# Dysf – Dysferlin in Rattus norvegicus [A0A0G2K7B6]

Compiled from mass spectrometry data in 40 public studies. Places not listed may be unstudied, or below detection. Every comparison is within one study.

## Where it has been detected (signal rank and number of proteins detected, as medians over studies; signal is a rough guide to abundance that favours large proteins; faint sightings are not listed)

- biotube graft | #110 of 1600 (1 study)
- right ventricle | #330 of 5300 (1 study)
- left ventricle | #360 of 5400 (1 study)
- right atrium | #380 of 5700 (1 study)
- left atrium | #380 of 5600 (1 study)
- cardiomyocyte-neuron co-culture | #260 of 2500 (1 study)
- heart left ventricle | #380 of 3300 (4 studies, 98 to 1300)
- heart | #510 of 4200 (9 studies, middle half 490 to 700)
- neurointermediate lobe of pituitary | #700 of 7400 (2 studies, 600 to 800)
- plantaris muscle | #340 of 1100 (1 study)
- skeletal muscle | #680 of 3400 (1 study)
- cardiomyocytes | #780 of 4000 (3 studies, 370 to 1300)
- glomerulus | #1000 of 6200 (1 study)
- tibialis anterior muscle | #340 of 640 (1 study)
- primitive heart tube | #1300 of 7100 (1 study)
- cardiac fibroblasts | #820 of 2800 (1 study)
- atrial cardiomyocytes | #1200 of 4400 (1 study)
- trigeminal ganglion | #1300 of 4800 (1 study)
- bone marrow mesenchymal stromal cells | #1900 of 7300 (1 study)
- kidney | #2400 of 7300 (3 studies, 1900 to 2900)
- lung | #2600 of 7600 (2 studies, 2400 to 2800)
- kidney tubules | #2300 of 5900 (1 study)
- spinal cord | #2900 of 6700 (2 studies, 2800 to 2900)
- liver | #2400 of 4400 (4 studies, 1800 to 4300)
- NR8383 cells | #3100 of 6000 (1 study)
- testis | #3800 of 5600 (1 study)
- heart primordium | #5000 of 7200 (1 study)

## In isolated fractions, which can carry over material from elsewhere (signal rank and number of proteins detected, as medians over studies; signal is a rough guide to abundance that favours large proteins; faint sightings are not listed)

- cardiomyocytes, membranes and myofilaments | #180 of 1500 (1 study)
- right ventricle, mitochondria | #240 of 2500 (1 study)

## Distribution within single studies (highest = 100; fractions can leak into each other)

- skeletal muscle 100, kidney 19, lung 17, testis 8

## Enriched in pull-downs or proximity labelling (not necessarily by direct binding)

- streptavidin pull-downs from adult rat cardiomyocytes expressing Cavβ2b-V5-APEX2, treated with biotin-phenol | biotinylated (+H2O2) vs non-activated (-H2O2) Cavβ2b-APEX2 pull-down | quantified only in with H2O2 (n=3)

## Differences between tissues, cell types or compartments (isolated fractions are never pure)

- Rattus norvegicus | tubules vs glomeruli, after ex vivo perifusion | 4.8x lower (n=3)
- Rattus norvegicus | leg muscle vs kidney | 5.6x higher (n=4)
- Rattus norvegicus | testis vs kidney | 2.2x lower (n=4)